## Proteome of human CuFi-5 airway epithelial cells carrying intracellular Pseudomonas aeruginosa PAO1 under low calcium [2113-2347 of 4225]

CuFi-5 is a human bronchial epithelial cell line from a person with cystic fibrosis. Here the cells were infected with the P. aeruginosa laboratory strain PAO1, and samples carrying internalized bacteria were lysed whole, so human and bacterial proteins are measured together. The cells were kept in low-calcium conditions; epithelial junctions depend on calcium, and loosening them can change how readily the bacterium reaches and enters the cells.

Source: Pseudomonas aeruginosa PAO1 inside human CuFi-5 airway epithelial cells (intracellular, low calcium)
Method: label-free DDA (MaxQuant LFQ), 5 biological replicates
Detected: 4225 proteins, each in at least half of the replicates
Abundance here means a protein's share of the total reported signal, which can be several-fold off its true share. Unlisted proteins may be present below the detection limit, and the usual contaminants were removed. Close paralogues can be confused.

coq7 (3-demethoxyubiquinol 3-hydroxylase) from Pseudomonas aeruginosa: 60 ppm; amn (AMP nucleosidase) from Pseudomonas aeruginosa: 59 ppm; PA3732 (DUF2170 family protein) from Pseudomonas aeruginosa: 59 ppm; SAA1 (Serum amyloid A-1 protein) from Homo sapiens: 59 ppm; MCM4 (DNA replication licensing factor MCM4) from Homo sapiens: 59 ppm; psrA (Transcriptional regulator PsrA) from Pseudomonas aeruginosa: 59 ppm; RTRAF (RNA transcription, translation and transport factor protein) from Homo sapiens: 59 ppm; PA0955 (Lipoprotein) from Pseudomonas aeruginosa: 59 ppm; PLSCR1 (Phospholipid scramblase 1) from Homo sapiens: 59 ppm; PRAF2 (PRA1 family protein 2) from Homo sapiens: 59 ppm, found in 4 of 5; SLC35F6 (Solute carrier family 35 member F6) from Homo sapiens: 59 ppm, found in 4 of 5; bkdB (Lipoamide acyltransferase component of branched-chain alpha-keto acid dehydrogenase complex) from Pseudomonas aeruginosa: 59 ppm; PA5335 (YicC family protein) from Pseudomonas aeruginosa: 59 ppm; SUPT16H (FACT complex subunit SPT16) from Homo sapiens: 59 ppm; NAMPT (Nicotinamide phosphoribosyltransferase) from Homo sapiens: 59 ppm; BAZ1B (Tyrosine-protein kinase BAZ1B) from Homo sapiens: 59 ppm; PA5190 (Probable nitroreductase) from Pseudomonas aeruginosa: 59 ppm; CTSA (Lysosomal protective protein) from Homo sapiens: 59 ppm, found in 4 of 5; DCTN2 (Dynactin subunit 2) from Homo sapiens: 59 ppm; rimM (Ribosome maturation factor RimM) from Pseudomonas aeruginosa: 59 ppm; wbpM (Nucleotide sugar epimerase/dehydratase WbpM) from Pseudomonas aeruginosa: 59 ppm; LRPAP1 (Alpha-2-macroglobulin receptor-associated protein) from Homo sapiens: 59 ppm.
RAB8A (Ras-related protein Rab-8A) from Homo sapiens: 59 ppm; ANP32B (Acidic leucine-rich nuclear phosphoprotein 32 family member B) from Homo sapiens: 59 ppm, found in 4 of 5; PFKL (ATP-dependent 6-phosphofructokinase, liver type) from Homo sapiens: 59 ppm; sspB (Stringent starvation protein B) from Pseudomonas aeruginosa: 59 ppm; SLC38A1 (Sodium-coupled neutral amino acid symporter 1) from Homo sapiens: 59 ppm, found in 4 of 5; RAB5A (Ras-related protein Rab-5A) from Homo sapiens: 58 ppm, found in 4 of 5; murG (UDP-N-acetylglucosamine--N-acetylmuramyl-(pentapeptide) pyrophosphoryl-undecaprenol N-acetylglucosamine transferase) from Pseudomonas aeruginosa: 58 ppm; NDUFA11 (NADH dehydrogenase [ubiquinone] 1 alpha subcomplex subunit 11) from Homo sapiens: 58 ppm; PRPF6 (Pre-mRNA-processing factor 6) from Homo sapiens: 58 ppm; SRRM1 (Serine/arginine repetitive matrix protein 1) from Homo sapiens: 58 ppm; ARPC1B (Actin-related protein 2/3 complex subunit 1B) from Homo sapiens: 58 ppm; RBM4 (RNA-binding protein 4) from Homo sapiens: 58 ppm; PA4115 (Pyrimidine/purine nucleotide 5'-monophosphate nucleosidase) from Pseudomonas aeruginosa: 58 ppm; lptA (1-acyl-sn-glycerol-3-phosphate acyltransferase) from Pseudomonas aeruginosa: 58 ppm; ribC (Riboflavin synthase) from Pseudomonas aeruginosa: 58 ppm, found in 4 of 5; NIPSNAP2 (Protein NipSnap homolog 2) from Homo sapiens: 58 ppm; ARL1 (ADP-ribosylation factor-like protein 1) from Homo sapiens: 58 ppm; PA3225 (Probable transcriptional regulator) from Pseudomonas aeruginosa: 58 ppm; ACIN1 (Apoptotic chromatin condensation inducer in the nucleus) from Homo sapiens: 58 ppm; ALDH1B1 (Aldehyde dehydrogenase X, mitochondrial) from Homo sapiens: 58 ppm; PA1533 (Nucleoid-associated protein PA1533) from Pseudomonas aeruginosa: 58 ppm; VCL (Vinculin) from Homo sapiens: 58 ppm.
SPTLC1 (Serine palmitoyltransferase 1) from Homo sapiens: 58 ppm; cmoA (Carboxy-S-adenosyl-L-methionine synthase) from Pseudomonas aeruginosa: 58 ppm; pilI (Protein PilI) from Pseudomonas aeruginosa: 58 ppm; G3BP2 (Ras GTPase-activating protein-binding protein 2) from Homo sapiens: 58 ppm; MRPL45 (Large ribosomal subunit protein mL45) from Homo sapiens: 58 ppm; DIABLO (Diablo IAP-binding mitochondrial protein) from Homo sapiens: 58 ppm; algW (AlgW protein) from Pseudomonas aeruginosa: 58 ppm; LGALS3 (Galectin-3) from Homo sapiens: 58 ppm; OPA1 (Dynamin-like GTPase OPA1, mitochondrial) from Homo sapiens: 57 ppm; PA0429 (Nucleotide-diphospho-sugar transferase) from Pseudomonas aeruginosa: 57 ppm; gltD (Glutamate synthase small chain) from Pseudomonas aeruginosa: 57 ppm; rlmL (Ribosomal RNA large subunit methyltransferase K/L) from Pseudomonas aeruginosa: 57 ppm; NPTN (Neuroplastin) from Homo sapiens: 57 ppm; PA3828 (Lipopolysaccharide export system permease protein LptF) from Pseudomonas aeruginosa: 57 ppm; CSNK1A1 (Casein kinase I isoform alpha) from Homo sapiens: 57 ppm; PA0949 (NAD(P)H dehydrogenase (quinone)) from Pseudomonas aeruginosa: 57 ppm; fimU (Type II secretion system protein H) from Pseudomonas aeruginosa: 57 ppm; MRPS16 (Small ribosomal subunit protein bS16m) from Homo sapiens: 57 ppm; TACSTD2 (Tumor-associated calcium signal transducer 2) from Homo sapiens: 57 ppm; PA0745 (Probable enoyl-CoA hydratase/isomerase) from Pseudomonas aeruginosa: 57 ppm; MRRF (Ribosome-recycling factor, mitochondrial) from Homo sapiens: 57 ppm; hemN (Oxygen-independent coproporphyrinogen III oxidase) from Pseudomonas aeruginosa: 57 ppm.
TRA2A (Transformer-2 protein homolog alpha) from Homo sapiens: 57 ppm, found in 4 of 5; GHITM (Growth hormone-inducible transmembrane protein) from Homo sapiens: 57 ppm; MAP4 (Microtubule-associated protein 4) from Homo sapiens: 57 ppm; amgK (N-acetylmuramate/N-acetylglucosamine kinase) from Pseudomonas aeruginosa: 57 ppm; fimW (Cyclic-di-GMP receptor FimW) from Pseudomonas aeruginosa: 57 ppm; TPT1 (Translationally-controlled tumor protein) from Homo sapiens: 57 ppm; CAV2 (Caveolin-2) from Homo sapiens: 57 ppm; CPNE3 (Copine-3) from Homo sapiens: 57 ppm; GFM1 (Elongation factor G, mitochondrial) from Homo sapiens: 57 ppm; ME2 (NAD-dependent malic enzyme, mitochondrial) from Homo sapiens: 57 ppm; RRP12 (RRP12-like protein) from Homo sapiens: 57 ppm; CPD (Carboxypeptidase D) from Homo sapiens: 57 ppm; PA0891 (Succinylglutamate desuccinylase/Aspartoacylase catalytic domain-containing protein) from Pseudomonas aeruginosa: 57 ppm; PC (Pyruvate carboxylase, mitochondrial) from Homo sapiens: 57 ppm; thiI (tRNA sulfurtransferase) from Pseudomonas aeruginosa: 57 ppm; wbpJ (Probable glycosyl transferase WbpJ) from Pseudomonas aeruginosa: 56 ppm; ATIC (Bifunctional purine biosynthesis protein ATIC) from Homo sapiens: 56 ppm; PA5252 (Probable ATP-binding protein YheS) from Pseudomonas aeruginosa: 56 ppm; PLS3 (Plastin-3) from Homo sapiens: 56 ppm; OLA1 (Obg-like ATPase 1) from Homo sapiens: 56 ppm; pvdN (PvdN) from Pseudomonas aeruginosa: 56 ppm; MTHFD2 (Bifunctional methylenetetrahydrofolate dehydrogenase/cyclohydrolase, mitochondrial) from Homo sapiens: 56 ppm.
NNT (NAD(P) transhydrogenase, mitochondrial) from Homo sapiens: 56 ppm; LAD1 (Ladinin-1) from Homo sapiens: 56 ppm; CISD1 (CDGSH iron-sulfur domain-containing protein 1) from Homo sapiens: 56 ppm; PA3768 (Probable metallo-oxidoreductase) from Pseudomonas aeruginosa: 56 ppm; PA0171 (ATP-binding protein) from Pseudomonas aeruginosa: 56 ppm; SAP18 (Histone deacetylase complex subunit SAP18) from Homo sapiens: 56 ppm, found in 4 of 5; SLFN5 (Schlafen family member 5) from Homo sapiens: 56 ppm; SAFB (Scaffold attachment factor B1) from Homo sapiens: 56 ppm; SCPEP1 (Retinoid-inducible serine carboxypeptidase) from Homo sapiens: 56 ppm; FUBP1 (Far upstream element-binding protein 1) from Homo sapiens: 56 ppm; gbt (Glycine betaine transmethylase) from Pseudomonas aeruginosa: 56 ppm; PA4564 (CreA protein) from Pseudomonas aeruginosa: 56 ppm; RRP1B (Ribosomal RNA processing protein 1 homolog B) from Homo sapiens: 55 ppm; PA2867 (Probable chemotaxis transducer) from Pseudomonas aeruginosa: 55 ppm; TALDO1 (Transaldolase) from Homo sapiens: 55 ppm; PLIN3 (Perilipin-3) from Homo sapiens: 55 ppm; FADS1 (Acyl-CoA (8-3)-desaturase) from Homo sapiens: 55 ppm; nrdJb (ribonucleoside-diphosphate reductase) from Pseudomonas aeruginosa: 55 ppm; SP100 (Nuclear autoantigen Sp-100) from Homo sapiens: 55 ppm; MRPL41 (Large ribosomal subunit protein mL41) from Homo sapiens: 55 ppm; alkT (Rubredoxin-NAD(+) reductase) from Pseudomonas aeruginosa: 55 ppm; UQCC2 (Ubiquinol-cytochrome c reductase complex assembly factor 2) from Homo sapiens: 55 ppm.
PGM2 (Phosphopentomutase) from Homo sapiens: 55 ppm; PA4233 (Probable major facilitator superfamily (MFS) transporter) from Pseudomonas aeruginosa: 55 ppm; ispH (4-hydroxy-3-methylbut-2-enyl diphosphate reductase) from Pseudomonas aeruginosa: 55 ppm; arcD (Arginine/ornithine antiporter) from Pseudomonas aeruginosa: 55 ppm; ICAM1 (Intercellular adhesion molecule 1) from Homo sapiens: 55 ppm; PA0832 (Metallo-beta-lactamase domain-containing protein) from Pseudomonas aeruginosa: 55 ppm, found in 4 of 5; ADRM1 (Proteasomal ubiquitin receptor ADRM1) from Homo sapiens: 55 ppm; RAE1 (mRNA export factor RAE1) from Homo sapiens: 55 ppm; PA5001 (Spore protein YkvP/CgeB glycosyl transferase-like domain-containing protein) from Pseudomonas aeruginosa: 55 ppm; BCAP29 (B-cell receptor-associated protein 29) from Homo sapiens: 55 ppm; epd (Erythrose-4-phosphate dehydrogenase) from Pseudomonas aeruginosa: 55 ppm; PPIC (Peptidyl-prolyl cis-trans isomerase C) from Homo sapiens: 55 ppm, found in 4 of 5; MRPS31 (Small ribosomal subunit protein mS31) from Homo sapiens: 55 ppm; EMC7 (Endoplasmic reticulum membrane protein complex subunit 7) from Homo sapiens: 55 ppm; piuC (PKHD-type hydroxylase PiuC) from Pseudomonas aeruginosa: 55 ppm; phuT (Heme-transport protein, PhuT) from Pseudomonas aeruginosa: 55 ppm; MRPL16 (Large ribosomal subunit protein uL16m) from Homo sapiens: 55 ppm; glpR (Glycerol-3-phosphate regulon repressor) from Pseudomonas aeruginosa: 55 ppm; PEBP1 (Phosphatidylethanolamine-binding protein 1) from Homo sapiens: 54 ppm; glk (Glucokinase) from Pseudomonas aeruginosa: 54 ppm; NUP35 (Nucleoporin NUP35) from Homo sapiens: 54 ppm; wzz (O-antigen chain length regulator) from Pseudomonas aeruginosa: 54 ppm.
rlmJ (Ribosomal RNA large subunit methyltransferase J) from Pseudomonas aeruginosa: 54 ppm; MRPL23 (Large ribosomal subunit protein uL23m) from Homo sapiens: 54 ppm; MRPL1 (Large ribosomal subunit protein uL1m) from Homo sapiens: 54 ppm; PA1623 (Glutathione S-transferase) from Pseudomonas aeruginosa: 54 ppm; UBTF (Nucleolar transcription factor 1) from Homo sapiens: 54 ppm; ACADM (Medium-chain specific acyl-CoA dehydrogenase, mitochondrial) from Homo sapiens: 54 ppm; PA2410 (Metal ABC transporter substrate-binding protein) from Pseudomonas aeruginosa: 54 ppm, found in 4 of 5; RRP1 (Ribosomal RNA processing protein 1 homolog A) from Homo sapiens: 54 ppm, found in 4 of 5; PA3539 (UPF0246 protein PA3539) from Pseudomonas aeruginosa: 54 ppm; CPOX (Oxygen-dependent coproporphyrinogen-III oxidase, mitochondrial) from Homo sapiens: 54 ppm; MAP1B (Microtubule-associated protein 1B) from Homo sapiens: 54 ppm; PA5330 (DUF4124 domain-containing protein) from Pseudomonas aeruginosa: 54 ppm; motA (Chemotaxis protein MotA) from Pseudomonas aeruginosa: 54 ppm, found in 4 of 5; FAM83H (Protein FAM83H) from Homo sapiens: 54 ppm; TMED4 (Transmembrane emp24 domain-containing protein 4) from Homo sapiens: 54 ppm; MAT2A (S-adenosylmethionine synthase isoform type-2) from Homo sapiens: 54 ppm, found in 4 of 5; EDC4 (Enhancer of mRNA-decapping protein 4) from Homo sapiens: 54 ppm; CHCHD2/CHCHD2P9 (Coiled-coil-helix-coiled-coil-helix domain-containing protein 2) from Homo sapiens: 54 ppm; RANBP2 (E3 SUMO-protein ligase RanBP2) from Homo sapiens: 54 ppm; panD (Aspartate 1-decarboxylase) from Pseudomonas aeruginosa: 54 ppm; PDCD11 (Protein RRP5 homolog) from Homo sapiens: 54 ppm; liuA (Isovaleryl-CoA dehydrogenase, mitochondrial) from Pseudomonas aeruginosa: 54 ppm.
PPA1 (Inorganic pyrophosphatase) from Homo sapiens: 54 ppm; PA3081 (DUF1329 domain-containing protein) from Pseudomonas aeruginosa: 53 ppm; ATP2B4 (Plasma membrane calcium-transporting ATPase 4) from Homo sapiens: 53 ppm; pctA (Methyl-accepting chemotaxis protein PctA) from Pseudomonas aeruginosa: 53 ppm; lysP (Lysine-specific permease) from Pseudomonas aeruginosa: 53 ppm; GMPPB (Mannose-1-phosphate guanylyltransferase catalytic subunit beta) from Homo sapiens: 53 ppm; MRPL2 (Large ribosomal subunit protein uL2m) from Homo sapiens: 53 ppm; MARCHF5 (E3 ubiquitin-protein ligase MARCHF5) from Homo sapiens: 53 ppm; MTX1 (Metaxin-1) from Homo sapiens: 53 ppm; XPO7 (Exportin-7) from Homo sapiens: 53 ppm; PA4474 (Metalloprotease TldD) from Pseudomonas aeruginosa: 53 ppm; TM9SF3 (Transmembrane 9 superfamily member 3) from Homo sapiens: 53 ppm; GARS1 (Glycine--tRNA ligase) from Homo sapiens: 53 ppm; GNAI1 (Guanine nucleotide-binding protein G(i) subunit alpha-1) from Homo sapiens: 53 ppm; NME3 (Nucleoside diphosphate kinase 3) from Homo sapiens: 53 ppm; PA3189 (Probable permease of ABC sugar transporter) from Pseudomonas aeruginosa: 53 ppm; CAPRIN1 (Caprin-1) from Homo sapiens: 53 ppm; CEBPB (CCAAT/enhancer-binding protein beta) from Homo sapiens: 53 ppm; MRPL14 (Large ribosomal subunit protein uL14m) from Homo sapiens: 53 ppm; HSDL2 (Hydroxysteroid dehydrogenase-like protein 2) from Homo sapiens: 53 ppm; HCCS (Holocytochrome c-type synthase) from Homo sapiens: 53 ppm; PA2826 (Glutathione peroxidase) from Pseudomonas aeruginosa: 53 ppm.
argF (Ornithine carbamoyltransferase, anabolic) from Pseudomonas aeruginosa: 53 ppm; IGSF1 (Immunoglobulin superfamily member 1) from Homo sapiens: 52 ppm; mrcA (Penicillin-binding protein 1A) from Pseudomonas aeruginosa: 52 ppm; MX2 (Interferon-induced GTP-binding protein Mx2) from Homo sapiens: 52 ppm; mreC (Cell shape-determining protein MreC) from Pseudomonas aeruginosa: 52 ppm; NHP2 (H/ACA ribonucleoprotein complex subunit 2) from Homo sapiens: 52 ppm; PDLIM1 (PDZ and LIM domain protein 1) from Homo sapiens: 52 ppm; POR (NADPH--cytochrome P450 reductase) from Homo sapiens: 52 ppm; waaF (lipopolysaccharide heptosyltransferase II) from Pseudomonas aeruginosa: 52 ppm; SEPTIN9 (Septin-9) from Homo sapiens: 52 ppm; LSM2 (U6 snRNA-associated Sm-like protein LSm2) from Homo sapiens: 52 ppm; PVR (Poliovirus receptor) from Homo sapiens: 52 ppm; NUP133 (Nuclear pore complex protein Nup133) from Homo sapiens: 52 ppm; VMP1 (Vacuole membrane protein 1) from Homo sapiens: 52 ppm; pilY1 (Type IV pilus biogenesis factor PilY1) from Pseudomonas aeruginosa: 52 ppm; IFIT3 (Interferon-induced protein with tetratricopeptide repeats 3) from Homo sapiens: 52 ppm; PA0419 (Ribosomal RNA small subunit methyltransferase E) from Pseudomonas aeruginosa: 52 ppm; RAP1A (Ras-related protein Rap-1A) from Homo sapiens: 52 ppm; CPT1A (Carnitine O-palmitoyltransferase 1, liver isoform) from Homo sapiens: 52 ppm; metH (Methionine synthase) from Pseudomonas aeruginosa: 52 ppm; NIP7 (60S ribosome subunit biogenesis protein NIP7 homolog) from Homo sapiens: 52 ppm; MRPS27 (Small ribosomal subunit protein mS27) from Homo sapiens: 52 ppm.
MMP14 (Matrix metalloproteinase-14) from Homo sapiens: 52 ppm; AK3 (GTP:AMP phosphotransferase AK3, mitochondrial) from Homo sapiens: 52 ppm; UTP18 (U3 small nucleolar RNA-associated protein 18 homolog) from Homo sapiens: 52 ppm; RBM39 (RNA-binding protein 39) from Homo sapiens: 52 ppm; MRPL19 (Large ribosomal subunit protein bL19m) from Homo sapiens: 52 ppm; PA1597 (Dienelactone hydrolase domain-containing protein) from Pseudomonas aeruginosa: 52 ppm; PA3208 (Putative NAD(P)H nitroreductase) from Pseudomonas aeruginosa: 52 ppm; prmA (Ribosomal protein L11 methyltransferase) from Pseudomonas aeruginosa: 52 ppm; rlmB (23S rRNA (guanosine-2'-O-)-methyltransferase RlmB) from Pseudomonas aeruginosa: 52 ppm; PA5340 (Lipoprotein) from Pseudomonas aeruginosa: 52 ppm; HMGCS1 (Hydroxymethylglutaryl-CoA synthase, cytoplasmic) from Homo sapiens: 52 ppm; EIF2AK2 (Interferon-induced, double-stranded RNA-activated protein kinase) from Homo sapiens: 52 ppm; PA5530 (Probable MFS dicarboxylate transporter) from Pseudomonas aeruginosa: 51 ppm; ELOB (Elongin-B) from Homo sapiens: 51 ppm; KPNA4 (Importin subunit alpha-3) from Homo sapiens: 51 ppm; trpG (Anthranilate synthase component 2) from Pseudomonas aeruginosa: 51 ppm; WDR12 (Ribosome biogenesis protein WDR12) from Homo sapiens: 51 ppm; SMC1A (Structural maintenance of chromosomes protein 1A) from Homo sapiens: 51 ppm; TMEM167A (Protein kish-A) from Homo sapiens: 51 ppm, found in 4 of 5; thiO (Glycine oxidase) from Pseudomonas aeruginosa: 51 ppm; GLO1 (Lactoylglutathione lyase) from Homo sapiens: 51 ppm, found in 3 of 5; PHGDH (D-3-phosphoglycerate dehydrogenase) from Homo sapiens: 51 ppm.
MCM5 (DNA replication licensing factor MCM5) from Homo sapiens: 51 ppm; NOC2L (Nucleolar complex protein 2 homolog) from Homo sapiens: 51 ppm; fumC2 (Fumarate hydratase class II 2) from Pseudomonas aeruginosa: 51 ppm; PSMF1 (Proteasome inhibitor PI31 subunit) from Homo sapiens: 51 ppm, found in 4 of 5; APRT (Adenine phosphoribosyltransferase) from Homo sapiens: 51 ppm; SLC39A7 (Zinc transporter SLC39A7) from Homo sapiens: 51 ppm; SLTM (SAFB-like transcription modulator) from Homo sapiens: 51 ppm; SCAMP3 (Secretory carrier-associated membrane protein 3) from Homo sapiens: 51 ppm; APEX1 (DNA repair nuclease/redox regulator APEX1) from Homo sapiens: 51 ppm; ATP6V1H (V-type proton ATPase subunit H) from Homo sapiens: 51 ppm; PRXL2A (Peroxiredoxin-like 2A) from Homo sapiens: 51 ppm; mutL (DNA mismatch repair protein MutL) from Pseudomonas aeruginosa: 51 ppm; TMEM41B (Transmembrane protein 41B) from Homo sapiens: 51 ppm; HDHD5 (Haloacid dehalogenase-like hydrolase domain-containing 5) from Homo sapiens: 51 ppm; PA5138 (Solute-binding protein family 3/N-terminal domain-containing protein) from Pseudomonas aeruginosa: 51 ppm.